## Sus scrofa HAO2 (Hydroxyacid oxidase 2)

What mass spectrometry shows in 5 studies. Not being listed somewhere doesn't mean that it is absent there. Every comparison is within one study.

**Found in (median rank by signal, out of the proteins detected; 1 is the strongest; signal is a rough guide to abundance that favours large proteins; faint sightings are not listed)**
• kidney — no. 110 of 3300 (1 study)
• liver — no. 860 of 3700 (2 studies, 340 to 1400)
• glomerulus — no. 580 of 1400 (1 study)

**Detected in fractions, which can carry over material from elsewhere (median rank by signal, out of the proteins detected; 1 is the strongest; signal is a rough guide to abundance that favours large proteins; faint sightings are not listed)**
• liver, microsomes — no. 470 of 1800 (1 study)